## LDHC, L-lactate dehydrogenase C chain, Homo sapiens

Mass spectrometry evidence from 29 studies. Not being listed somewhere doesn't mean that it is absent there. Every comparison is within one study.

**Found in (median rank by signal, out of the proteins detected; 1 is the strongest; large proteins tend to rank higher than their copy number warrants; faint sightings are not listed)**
sperm: no. 24 of 3300 (8 studies, middle half 21 to 31)
KM12C cells: no. 72 of 6800 (1 study)
endometrium: no. 60 of 4000 (1 study)
tonsil: no. 46 of 2200 (1 study)
occipital cortex: no. 70 of 3800 (1 study)
parietal cortex: no. 73 of 3700 (1 study)
anus: no. 68 of 2600 (1 study)
seminal plasma: no. 43 of 780 (1 study)
appendix: no. 71 of 2000 (1 study)
temporal lobe: no. 100 of 3800 (1 study)
semen: no. 60 of 1300 (2 studies, 60 to 61)
seminal vesicle: no. 75 of 1800 (1 study)
ovary: no. 100 of 2300 (1 study)
testis: no. 140 of 3900 (2 studies, 84 to 190)
iPSC-derived neural stem cells (Homo sapiens with Zika virus): no. 130 of 1500 (1 study)
iPSC-derived neural stem cells (Homo sapiens with Dengue virus): no. 160 of 1500 (1 study)
jejunal mucosa: no. 360 of 6400 (1 study)
iPSC-derived neural stem cells: no. 190 of 1500 (1 study)
C-33 A cells: no. 280 of 1400 (1 study)
SiHa cells: no. 290 of 1400 (1 study)
tumor interstitial fluid: no. 450 of 2200 (1 study)
melanoma: no. 1100 of 7300 (1 study)
MO3.13 cells: no. 600 of 1800 (2 studies, 350 to 840)
saliva: no. 510 of 1000 (1 study)
jejunal enterocytes: no. 3200 of 6200 (1 study)
AML cells: no. 3600 of 6600 (1 study)
HEK293T cells: no. 4200 of 8100 (1 study)

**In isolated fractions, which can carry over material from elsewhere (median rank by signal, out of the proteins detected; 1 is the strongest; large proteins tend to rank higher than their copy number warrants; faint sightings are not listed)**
angular gyrus, sarkosyl-insoluble fraction: no. 980 of 4000 (1 study)

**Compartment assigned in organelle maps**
cytosol: HEK293 cells

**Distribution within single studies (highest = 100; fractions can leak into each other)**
COG-LL-394h cells 100, PEER cells 32, BE-13 cells 26, MOLT-14 cells 22, down to Kasumi-10 cells 3

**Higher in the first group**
ancestral SARS-CoV-2 (3 days) vs UV-inactivated ancestral virus — human Calu-3 lung adenocarcinoma cells — 1.3× (n=3)
ancestral SARS-CoV-2 (3 days) vs not infected — human Calu-3 lung adenocarcinoma cells — 1.3× (n=3)
DON plus prostratin vs untreated — human U1 promonocytic cells latently infected with HIV-1 — 1.8× (n=3)